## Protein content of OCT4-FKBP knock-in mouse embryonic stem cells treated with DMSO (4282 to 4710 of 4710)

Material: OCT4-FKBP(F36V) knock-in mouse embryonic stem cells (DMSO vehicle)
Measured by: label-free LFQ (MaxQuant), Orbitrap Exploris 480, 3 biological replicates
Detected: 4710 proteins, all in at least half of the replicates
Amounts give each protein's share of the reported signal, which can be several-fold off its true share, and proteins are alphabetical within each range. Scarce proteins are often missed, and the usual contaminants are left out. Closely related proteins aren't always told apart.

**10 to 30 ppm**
Abcg2
Abhd12
Aff4
Aftph
Agfg2
Alkbh7
Ankrd11
Arfgap3
Aspm
Atg13
Bag4
Baiap2
Bicral
Camsap1
Caprin2
Cbx2
Ccdc117
Cds2
Commd10
Commd7
Ddx28
Ddx55
Deptor
Dph7
Elf2
Erlin1
Espl1
Fbxo28
Fkbp6
Flad1
Foxo3
Gde1
Git2
Glmn
Gmeb2
Gmnn
Gstm3
Heatr5a
Hikeshi
Hmg20b
Itgb3bp
Kansl3
Kif3a
Klf4
Manba
Map3k4
Mcl1
Med12
Med26
Mmtag2
Mrpl18
Myd88
Myh8
Nfrkb
Ngrn
Nkap/Nkapl
Noa1
Nol12
Npat
Nr2c2
Nr5a2
Nrde2
Ntpcr
Nudt3
Ocrl
Odr4
Otulin
Ovca2
P33monox
Phf10
Phf8
Plgrkt
Plod3
Pltp
Prmt6
Ptcd1
Ptprf
Q922M7, Ashwin
Qrsl1
Rad54l2
Rchy1
Rlim
Rmdn3
Rnf31
Rpap2
Rreb1
Sbf1
Sec61a2
Sipa1l2
Sirt6
Slc27a4
Slc30a2
Slc31a1
Snx17
Snx30
Spns1
Stx7
Syap1
Synj1
Tex264
Tnrc6c
Top3a
Trappc6b
Ubac2
Uevld
Unk
Uros
Usp22
Vps39
Vps50
Wdr11
Wwc2
Zgpat
Zmiz2
Znf462

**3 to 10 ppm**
Abcc1
Acbd6
Acot1/Acot6/Acot5/…
Acox3
Acsf2
Adam19
Adam9
Adck1
Agpat2
Akap13
Akap8l
Ammecr1l
Angel2
Anks1a
Anpep
Arfgef1
Arfip2
Arid4a
Arid4b
Arl6
Arrb2
Asrgl1
Atp2a3
Atp2c1
Atp7a
Bach1
Bend3
Bicd2
Bpnt2
Ca2
Cacul1
Calcoco1
Camlg
Ccdc127
Ccdc14
Ccdc50
Cdc42bpg
Cdc6
Cdin1
Cdkal1
Cenpo
Cep170b
Cgn
Cgnl1
Chka
Chuk
Cisd3
Ckap2l
Clcn3
Cldn3
Clspn
Cmip
Cmtr2
Cnep1r1
Cox10
Crabp2
Cript
Csad
Cul7
Cxxc5
Dalrd3
Dapk3
Dcun1d3
Dcun1d4
Ddb2
Dgat1
Diaph3
Dlc1
Dmxl1
Dnmt3a
Dock5
Dock9
Dph1
Dpysl3
Dus1l
Dzip3
Ecsit
Edem3
Ehbp1
Emc4
Eml3
Eng
Engase
Epb41l5
Epc1
Epm2aip1
Eps15
Ercc3
Ethe1
Evi5
Exo1
Exoc5
Fam117a
Fam193a
Fam83d
Fbxo38
Fem1b
Fhip1b
Fibp
Fndc3a
Focad
Frs2
Gan
Gatc
Ggnbp2
Ggps1
Ggt1
Gkap1
Gli2
Gne
Gpbp1l1
Grcc10
Gripap1
Gse1
Gtsf1l
Gusb
Hars2
Hif1an
Hsd17b7
Hsd17b8
Ift22
Ildr1
Irf2bp1
Jam2
Kansl2
Kat6a
Kctd10
Kctd5
Kdm2b
Kdm4b
Kdm5a
Kif18a
Kif18b
Klf13
Klhl42
Kyat1
Lcp1
Ldb1
Lgals3
Lrch2
Lrrc8d
Lsm11
Lsr
Man2c1
Map4k1
Map4k5
Mapda
Mcrip2
Mcts2
Med31
Mef2d
Mettl15
Mettl26
Mical3
Mier1
Mif4gd
Mipep
Mis18a
Mmab
Mms22l
Mocos
Mpg
Mplkip
Mrgbp
Msh3
Msi2
Msra
Mtbp
Mtm1
Mtmr14
Mtmr3
Mtres1
Mtss1
Mycbp2
Myh1/Myh4
Mynn
Nav1
Nbr1
Ncoa2
Nf2
Nfkb1
Nfkb2
Nktr
Nodal
Notch2
Nt5dc3
Os9
Otud7b
Pabir2
Palm
Pan2
Pard6b
Pcif1
Pdlim7
Peak1
Pex6
Pfkfb2
Phf12
Phlda3
Phrf1
Pi4k2a
Piezo1
Pik3c2a
Pip5k1a
Plin2
Pls1
Polr2m
Ppp1r13l
Prmt9
Prps2
Pter
Ptov1
Pyroxd1
R3hcc1l
Rab27a
Rab8b
Rangrf
Rbl1
Rbm47
Rbms2
Rhpn2
Ric8b
Rnf214
Rnf4
Rnpc3
Ror2
Rpain
Rsrc1
Rufy3
Sccpdh
Sephs2
Sesn2
Sfmbt2
Sfxn2
Sgo1
Sh2b1
Shprh
Sike1
Sipa1l1
Six4
Slain2
Slc19a2
Slc1a4
Slc20a2
Slc25a12
Slc25a17
Slc30a5
Slc35a1
Slc35e1
Smtn
Snapin
Snx8
Soat1
Specc1l
Spen
Spryd7
Sqle
Stat1
Stat2
Stk31
Strada
Sufu
Supt7l
Taok3
Tasor2
Tbc1d1
Tbc1d17
Tbc1d22a
Tet2
Tex9
Thap4
Tle5
Tmco6
Tmem131
Tmem192
Tmem63b
Tnfrsf10b
Tnrc6b
Tprn
Traf6
Trim41
Trmo
Trmt13
Trp53inp1
Tsc1
Tspan13
Ubac1
Ubr1
Unc119
Usp1
Usp16
Utp14b
Vps45
Wdr44
Wdr91
Wfs1
Wnk3
Wwox
Yipf3
Zbtb11
Zbtb14
Zcchc9
Zfand5
Zfp36l1
Zfp809
Zfyve1
Zic3/Zic5
Znf148
Znf592
Znf609
Znf654
Znf787
Zyx

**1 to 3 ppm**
Cox18